## LGALS9 (Galectin) in Canis lupus

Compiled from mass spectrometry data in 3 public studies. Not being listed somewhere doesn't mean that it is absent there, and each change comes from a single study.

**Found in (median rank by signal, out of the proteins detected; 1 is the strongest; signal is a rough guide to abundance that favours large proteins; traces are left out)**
- mammary tumor: #980 of 2000 (1 study)

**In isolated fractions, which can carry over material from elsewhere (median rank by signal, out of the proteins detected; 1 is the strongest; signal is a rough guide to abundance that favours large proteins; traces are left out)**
- distal colon, mucus: #720 of 3600 (1 study)
- duodenum, mucus: #830 of 3300 (1 study)
- proximal colon, mucus: #880 of 3200 (1 study)
- jejunum, mucus: #940 of 3500 (1 study)

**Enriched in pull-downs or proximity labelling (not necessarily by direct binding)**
- streptavidin pull-downs of APEX2 proximity-labelled proteins from MDCK-II cells | Pals1-APEX2-EGFP with H2O2 (0 min) vs no-peroxide control | 6.8-fold (n=3)